Glycine max LOC100781189 Uncharacterized protein

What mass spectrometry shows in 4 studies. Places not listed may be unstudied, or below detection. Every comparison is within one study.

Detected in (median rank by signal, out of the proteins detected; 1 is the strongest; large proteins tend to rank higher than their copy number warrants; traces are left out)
* root	no. 1600 of 5500 (1 study)
* alternative protein food	no. 1500 of 4300 (1 study)
* radicle	no. 1600 of 3100 (1 study)
* leaf	no. 3700 of 7200 (1 study)